Macaca mulatta CUL1 – Cullin-1

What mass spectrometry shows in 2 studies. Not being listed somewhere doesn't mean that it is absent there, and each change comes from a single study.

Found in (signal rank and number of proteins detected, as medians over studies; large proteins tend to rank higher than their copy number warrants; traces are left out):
* pituitary gland [#1900 of 7200 (1 study)]
* supramarginal gyrus [#1900 of 6200 (1 study)]
* seminal plasma [#1000 of 1600 (1 study)]
* superior temporal gyrus [#2000 of 6000 (1 study)]
* hypothalamus [#2000 of 6100 (1 study)]
* skeletal muscle [#1300 of 2000 (1 study)]
* hippocampus [#2200 of 5800 (1 study)]
* adrenal gland [#2500 of 7100 (1 study)]
* aortic arch [#2300 of 4800 (1 study)]
* carotid artery [#2300 of 4500 (1 study)]
* frontal pole [#2600 of 6000 (1 study)]
* ovary [#2300 of 4400 (1 study)]
* thymus [#3000 of 6800 (1 study)]
* fallopian tube [#3000 of 6400 (1 study)]
* liver [#2800 of 4900 (1 study)]
* ileocecum [#3100 of 5300 (1 study)]
* stomach [#3600 of 6600 (1 study)]
* cecum [#3700 of 6500 (1 study)]
* pancreas [#3400 of 5300 (1 study)]
* uterus [#3300 of 4800 (1 study)]
* lung [#3900 of 6200 (1 study)]
* kidney [#3900 of 5900 (1 study)]
* spleen [#4200 of 6400 (1 study)]
* duodenum [#4100 of 5900 (1 study)]